# Zea mays LOC100502041 (Dirigent protein) [A0A1D6LHB1]

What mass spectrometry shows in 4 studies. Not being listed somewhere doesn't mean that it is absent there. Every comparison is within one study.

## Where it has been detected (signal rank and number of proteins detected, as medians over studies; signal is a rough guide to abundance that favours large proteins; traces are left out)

* leaf	no. 640 of 1500 (1 study)
* embryo	no. 640 of 1400 (1 study)
* root	no. 2000 of 5200 (1 study)

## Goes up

* mature embryo vs immature embryo [mature zygotic embryos of maize Tuxpeño VS-535 vs immature zygotic embryos of maize Tuxpeño VS-535]: quantified only in Mature embryo (n=3)

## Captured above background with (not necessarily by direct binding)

* BAM1D-TurboID pull-down vs LTI6A-TurboID control pull-down [streptavidin pull-downs from shoot apices of maize plants treated with biotin]: 3.6x (n=3)
* BAM1D-TurboID pull-down vs non-transgenic pull-down [streptavidin pull-downs from shoot apices of maize plants treated with biotin vs streptavidin pull-downs from shoot apices of maize non-transgenic plants treated with biotin]: 6.5x (n=3)